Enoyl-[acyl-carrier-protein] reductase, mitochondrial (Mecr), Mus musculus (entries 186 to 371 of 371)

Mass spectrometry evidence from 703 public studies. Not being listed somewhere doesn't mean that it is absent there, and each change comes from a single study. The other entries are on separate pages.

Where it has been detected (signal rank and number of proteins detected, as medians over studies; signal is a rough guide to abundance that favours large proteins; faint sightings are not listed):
bone marrow monocytes	#1900 of 4100 (1 study)
lymph node T cells	#2500 of 7000 (1 study)
quadriceps muscle	#2000 of 4200 (2 studies, 1800 to 2100)
spleen	#2400 of 6300 (12 studies, middle half 1900 to 2900)
MutuDC cells	#2500 of 6400 (1 study)
Th2 cells	#2600 of 7200 (2 studies, 2200 to 3000)
muscle stem cells	#2500 of 6900 (1 study)
Hoxb8-FL cells	#1600 of 2600 (1 study)
primary myoblasts	#2200 of 5000 (2 studies, 1800 to 2600)
CD4+ T cells	#2600 of 7100 (7 studies, 2200 to 3100)
embryonic cerebral cortex	#2400 of 6200 (2 studies, 2300 to 2600)
peritoneal exudate cells	#2100 of 4700 (1 study)
CD8+ T cells	#2600 of 6700 (12 studies, middle half 2200 to 2800)
medial prefrontal cortex	#1500 of 2400 (1 study)
lens	#1700 of 3100 (2 studies, 1700 to 1800)
NCU10K cells	#1900 of 3600 (1 study)
B16 cells	#2400 of 5600 (1 study)
Pfa1 embryonic fibroblasts	#1700 of 2800 (1 study)
circle of Willis	#2000 of 4000 (1 study)
bone marrow-derived macrophages (Mus musculus with Mycobacterium avium)	#1500 of 2100 (1 study)
MIN6 cells	#2900 of 8300 (1 study)
Hoxb8 progenitor cells	#2200 of 4800 (1 study)
bone marrow-derived dendritic cells (Mus musculus with Murine coronavirus)	#1600 of 2600 (1 study)
3T3-L1 adipocytes	#1800 of 3000 (1 study)
T cells	#2500 of 6100 (3 studies, 1600 to 2900)
lymph node fibroblastic reticular cells	#1700 of 2800 (1 study)
neural retina	#2600 of 6200 (2 studies, 1700 to 3400)
B cells	#2500 of 6000 (3 studies, 1600 to 3000)
bone marrow-derived dendritic cells	#1800 of 2900 (2 studies, 1700 to 1800)
testis	#2500 of 5500 (8 studies, middle half 2100 to 2600)
LLC cells	#2500 of 5500 (1 study)
back skin	#2000 of 3600 (1 study)
GT1-7 cells	#2100 of 3700 (1 study)
pericytes	#2400 of 5000 (1 study)
AML cells	#2600 of 5600 (1 study)
bEnd.3 cells	#2600 of 5600 (1 study)
cortico-hippocampal neurons	#2200 of 4000 (1 study)
pancreatic epithelial cells	#2500 of 5400 (1 study)
CLU177 cells	#2200 of 4100 (1 study)
tendon	#1900 of 3000 (2 studies, 1300 to 2500)
embryo head	#3000 of 7400 (1 study)
hippocampal neurons	#3000 of 7300 (2 studies, 2200 to 3900)
natural killer cells	#2400 of 4600 (2 studies, 1600 to 3200)
paw skin	#3000 of 6900 (2 studies, 2800 to 3100)
somites	#3100 of 7500 (1 study)
spleen B cells	#2800 of 5900 (2 studies, 2400 to 3100)
kidney glomerulus	#3400 of 8800 (1 study)
microglia	#2800 of 6000 (7 studies, 1100 to 4800)
colon (Mus musculus with Citrobacter rodentium)	#2500 of 4700 (1 study)
muscle-tendon junction	#2100 of 3400 (1 study)
embryonic stem cells	#2600 of 5200 (19 studies, middle half 2300 to 3300)
cardiac outflow tract	#2900 of 6200 (1 study)
lung	#2900 of 6300 (15 studies, middle half 1800 to 3300)
spermatogonia	#2900 of 5900 (2 studies, 2700 to 3000)
forepaw	#2200 of 3500 (1 study)
alveolar macrophages	#2400 of 4000 (1 study)
skin fibroblasts	#2800 of 5400 (1 study)
Hoxb8-derived neutrophils	#2400 of 3900 (1 study)
calvaria	#2600 of 4600 (1 study)
posterior presomitic mesoderm	#3300 of 7400 (1 study)
anterior presomitic mesoderm	#3400 of 7500 (1 study)
NIH-3T3 cells	#2900 of 5300 (6 studies, 2300 to 4400)
CGR8 cells	#3200 of 6000 (1 study)
lineage-negative bone marrow cells	#2600 of 4000 (1 study)
MEF cells	#3000 of 5100 (1 study)
gastruloids	#3000 of 5000 (1 study)
liver sinusoidal endothelial cells	#3400 of 6500 (1 study)
hippocampal graft (Homo sapiens with Mus musculus)	#3700 of 7600 (1 study)
bone marrow	#3700 of 7600 (2 studies, 2800 to 4700)
T-cell blasts	#2800 of 4100 (1 study)
cortical astrocytes	#3500 of 6500 (1 study)
glomeruli	#4300 of 9700 (1 study)
head	#3300 of 5800 (1 study)
pluripotent stem cells	#3700 of 7000 (1 study)
lung adenocarcinoma cells	#3300 of 5500 (1 study)
podocytes	#3800 of 7400 (1 study)
activated CD4+ T cells	#3100 of 4800 (1 study)
spinal cord macrophages	#4400 of 8400 (1 study)
pancreatic cancer organoids	#3500 of 5100 (1 study)
neocortex	#3500 of 5100 (1 study)
bone marrow inflammatory monocytes	#4300 of 6700 (1 study)
mammary xenograft tumor (Homo sapiens with Mus musculus)	#5800 of 8300 (1 study)

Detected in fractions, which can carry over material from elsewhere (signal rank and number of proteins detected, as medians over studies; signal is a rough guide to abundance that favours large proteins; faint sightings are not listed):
brown adipose tissue, mitochondria	#120 of 1100 (7 studies, 81 to 180)
kidney, mitochondria	#230 of 1600 (1 study)
kidney, nuclear extract	#640 of 7200 (1 study)
skeletal muscle, mitochondria	#240 of 1000 (1 study)
striatum, synaptic mitochondria	#250 of 1000 (1 study)
heart, mitochondria	#290 of 1300 (6 studies, 120 to 510)
liver, mitochondria	#350 of 1600 (5 studies, 280 to 560)
brown adipocytes, mitochondria	#500 of 3200 (1 study)
kidney tubular epithelial cells, mitochondria	#330 of 1400 (1 study)
liver, cytoplasm	#800 of 6600 (1 study)
brain, mitochondria	#480 of 2400 (3 studies, 480 to 640)
liver, nuclear extract	#870 of 6500 (1 study)
striatum, synaptic membranes	#650 of 3000 (1 study)
heart, membranes	#880 of 4900 (1 study)
prefrontal cortex, synaptic membranes	#750 of 3100 (1 study)
bone marrow, membranes	#1300 of 8500 (1 study)
kidney, extracted fraction	#680 of 2300 (1 study)
hippocampus, synaptosomes	#1100 of 4900 (4 studies, 530 to 1400)
brain and spinal cord, myelin	#1100 of 4400 (1 study)
embryonic fibroblasts, membranes	#1000 of 3700 (1 study)
heart left ventricle, soluble fraction	#1300 of 5500 (1 study)
cerebral cortex, synaptosomes	#1400 of 6400 (2 studies, 1100 to 1800)
small intestinal epithelial cells, membranes	#1400 of 6400 (1 study)
brain microvessels, microvascular fragments	#1900 of 9100 (1 study)
gonadal white adipocytes, culture medium	#1600 of 6900 (1 study)
cortical neuron soma, soma	#1500 of 5800 (1 study)
inferior colliculus, synaptosome-enriched P2 fraction	#1400 of 4700 (1 study)
mesothelial cells, membranes	#1600 of 6000 (1 study)
cerebral cortex, synaptoneurosomes	#1900 of 8600 (1 study)
lung, nuclear extract	#1800 of 7400 (1 study)
C2C12 cells, cytoplasm	#1800 of 6900 (1 study)
striatum, synaptosomes	#2100 of 7800 (1 study)

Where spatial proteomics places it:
mitochondrion	cortical neurons, primary neurons, liver, E14TG2a cells, RAW264.7 cells

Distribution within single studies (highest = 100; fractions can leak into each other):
brown adipose tissue mitochondria 100, kidney mitochondria 26, liver mitochondria 24, heart mitochondria 11
right ventricle 100, left ventricle 99, left atrium 49, right atrium 44
kidney 100, liver 90, brain 51
kidney 100, lung 5, spleen 5, thymus 4
BV-2 cells 100, cultured microglia 34, microglia 11
subcutaneous white adipose tissue 100, gonadal adipose tissue 98, heart 84, kidney 68, down to lung 20
fractions of neural stem cells: nucleus 100, whole 37, cytosol 26
fractions of 4T1 cells: motile vesicles 100, blebbisomes 47, 2800 g pellet 14, large extracellular vesicles 6, down to small extracellular vesicles 1

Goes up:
obese vs lean mice, ultracentrifugation-isolated AdEVs, in adipocyte-derived extracellular vesicles from epididymal white adipose tissue of male C57BL/6J mice, isolated by ultracentrifugation: 2.1-fold (n=4)
4 weeks vs 1 week of age, in brain of C57BL/6J mice: 1.8-fold (n=9)
12 weeks high-fat diet vs chow diet, in wild type, in brown adipose tissue of mice: 1.6-fold (n=4)
CD3/CD28 activation for 48 h vs non-stimulated, empty vector, in primary CD4+ T cells from mice transduced with an empty vector: 1.6-fold (n=4)
Beng50 vs untreated, wild-type cells, in cultured mouse cells with wild-type ZNG1: 2.8-fold (n=4)
ZNG1 mutant vs wild type, both with Beng50, in cultured mouse cells with mutant ZNG1 vs cultured mouse cells with wild-type ZNG1: 1.7-fold (n=4)
CYLD-deficient vs wild-type, day 3 of reprogramming, in mouse embryonic fibroblasts and early iPSC colonies during reprogramming with Yamanaka factors: 1.7-fold (n=3)
CYLD-deficient vs wild-type, day 4 of reprogramming, in mouse embryonic fibroblasts and early iPSC colonies during reprogramming with Yamanaka factors: 1.7-fold (n=3)
COX10 knockout vs wild type, in gastrocnemius muscle of adult male mice: 1.8-fold (n=3)
4 weeks vs 1 week of age, in kidney of C57BL/6J mice: 3.1-fold (n=10)
DEN-induced tumor vs saline-treated liver, in mitochondria isolated from liver of adult C3H/HeJ mice: 1.7-fold (n=8)
4 weeks vs 1 week of age, in liver of C57BL/6J mice: 1.8-fold (n=10)
valinomycin with oleic acid vs valinomycin alone, in mouse NIH-3T3 fibroblasts: quantified only in Valinomycin + oleic acid (n=3)
overfeeding-induced obesity vs ad libitum obesity, in conditioned medium from ex vivo cultured perigonadal adipose tissue of adult male C57BL/6J mice: 1.9-fold (n=5)
24 h 2D culture of primary hepatocytes vs whole liver, in primary hepatocytes isolated from liver of adult male C57BL/6NTac mice and 2D-cultured vs liver of adult male C57BL/6NTac mice: 2.4-fold (n=8)
zygotene vs leptotene spermatocytes, in sorted male germ cells from mouse testis: 1.6-fold (n=3)
cold (5 °C) vs thermoneutral (30 °C), 3 weeks, in subcutaneous white adipose tissue of male C57BL/6J mice: 3.9-fold (n=5)
5% protein vs 20% protein diet, both high-carbohydrate, wild type, in white adipose tissue of mice: 3.3-fold (n=4)

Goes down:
Lactobacillus reuteri lysate vs untreated, day 8 of differentiation, in 3T3-L1 adipocytes differentiated in culture: 1.8-fold (n=4)
activated vs naive, in primary B cells from mouse lymph nodes: 3.5-fold (n=3)
blastocyst vs full-grown oocyte, in blastocysts from C57BL/6J female x PWK/PhJ male mice, cultured in vitro from 8-cell embryos vs full-grown oocytes of C57BL/6J female mice: 1.7-fold (n=2)
mTOR inhibitor (5 days) vs normal E4.5, in single pre-implantation mouse embryos: 1.9-fold (n=4)
Compound 27 Elovl1 inhibitor (7 days) vs vehicle, in membrane fraction of bone marrow cells from INR leukemic mice co-cultured with bone marrow endothelial cells: 1.6-fold (n=3)
DSS-induced colitis vs healthy control, in colon of adult C57BL/6 mice: 1.9-fold (n=2)
DSS colitis vs untreated, in FFPE colon tissue of mice: 2.3-fold (n=3)
Citrobacter rodentium infection (14 days) vs uninfected, in epithelial Dhps-deleted mice, in isolated colonic epithelial cells of mice: 1.6-fold (n=3)
wild-type C. rodentium-attached cells (6 dpi) vs uninfected, in EpCAM+ colonic epithelial cells sorted from distal colon of C57BL/6 mice: 1.8-fold (n=3)
CRM12 C. rodentium-attached cells (6 dpi) vs uninfected, in EpCAM+ colonic epithelial cells sorted from distal colon of C57BL/6 mice: 1.4-fold (n=3)
Usp30 knockout vs wild type, IL-2 maintained, in in vitro activated cytotoxic T lymphocytes from mouse, maintained in IL-2: 1.8-fold (n=4)
8 weeks high-fat diet vs 8 weeks regular chow, in epididymal visceral white adipose tissue of mice: 2.2-fold (n=5)
4 weeks high-fat diet then 4 weeks chow vs 8 weeks regular chow, in epididymal visceral white adipose tissue of mice: 3.4-fold (n=5)
medium from Atg7 knockout adipocytes vs medium from wild type adipocytes, both on high-fat diet, in medium conditioned for 24 h by gonadal white adipose tissue adipocytes from high-fat-diet-fed mice: 1.8-fold (n=4)
Alpk3 W1538X mutant (control AAV9) vs wild type, in hearts of adult C57BL/6J mice: 1.6-fold (n=5)
wild-type Citrobacter rodentium infection vs uninfected, in intestinal epithelial cells isolated from the colon of mice: 1.5-fold (n=2)
unilateral ureteral obstruction vs sham operation, in kidney of adult mice: 180-fold (n=5)
postnatal day 30 vs postnatal day 1, wild type, in whole lenses of postnatal day 30 C57BL/6J mice vs whole lenses of postnatal day 1 C57BL/6J mice: 1.4-fold (n=3)
tirapazamine-resistant subline (kept in 5 µM tirapazamine) vs parental line, in mouse MH22a hepatoma cells: 1.3-fold (n=3)
4F mini-oocytes (day 21) vs in vivo fully grown oocytes, in oocyte-like cells (mini-oocytes) induced in culture from mouse embryonic stem cells vs fully grown oocytes collected from ovaries of mice: 1.6-fold (n=3)

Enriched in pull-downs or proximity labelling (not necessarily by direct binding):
Twinkle-APEX2 vs empty vector, in APEX2 proximity-labelling streptavidin pull-downs from mouse C2C12 myoblasts: quantified only in Twinkle-APEX2 (n=3)
Twinkle-K320E-APEX2 vs empty vector, in APEX2 proximity-labelling streptavidin pull-downs from mouse C2C12 myoblasts: quantified only in K320E-APEX2 (n=3)
Homer1 turboID vs cytosolic turboID, in streptavidin pull-downs of biotinylated proteins from mouse cortical neurons: 2-fold (n=2)
hydroxylamine-treated vs no-hydroxylamine control, untreated cells, in acyl-biotin exchange pull-downs from immortalized mouse bone marrow-derived macrophages: 2.7-fold (n=3)
photocatalyst CAT-S labeling vs no-catalyst control, in streptavidin pull-downs of mitochondrial proximity-labeled proteins from dissociated kidney cells of healthy C57BL/6 mice: 3.1-fold (n=3)
SSBP1 antibody vs PABPC1 antibody, in antibody-guided proximity-labeling pull-downs from mouse RAW264.7 macrophage cells: 2.7-fold (n=3)

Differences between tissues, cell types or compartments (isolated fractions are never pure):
MoVes vs small EVs, in extracellular vesicles from mouse 4T1 breast cancer cells: 140-fold higher (n=3)
MoVes vs large EVs, in extracellular vesicles from mouse 4T1 breast cancer cells: 14-fold higher (n=3)
distal vs proximal colon epithelium, in Mus musculus: 1.9-fold higher (n=4)
heart vs brown adipose tissue, in Mus musculus mitochondria: 7.9-fold lower (n=5)
kidney vs brain, in Mus musculus: 2-fold higher (n=2)
kidney vs brain, in Mus musculus: 1.4-fold higher (n=2)
kidney vs liver, ZT4, in Mus musculus nuclear extract: 1.5-fold higher (n=3)
kidney vs liver, ZT7, in Mus musculus nuclear extract: 2.8-fold higher (n=3)
left atrium vs left ventricle, in heart tissue of mice: 2-fold lower (n=3)
liver vs heart, in Mus musculus mitochondria: 2.1-fold higher (n=5)
liver vs brain, in Mus musculus: 1.8-fold higher (n=2)
pericentric heterochromatin vs whole nuclei, liver, in Mus musculus liver: quantified only in liver nuclei (n=3)
lung vs kidney, in Mus musculus: 18-fold lower (n=3)
lung vs liver, ZT10, in Mus musculus nuclear extract: 4.7-fold lower (n=3)
nucleus vs whole cell input, in mouse neural stem cells: 2.7-fold higher (n=4)
nucleus vs cytosol, in mouse neural stem cells: 3.8-fold higher (n=4)
outer nuclear layer vs photoreceptor segments, in control mice, in Mus musculus: 6.8-fold lower (n=6)
right atrium vs right ventricle, in heart tissue of mice: 2.2-fold lower (n=3)
thymus vs spleen, in Mus musculus: 1.5-fold lower (n=3)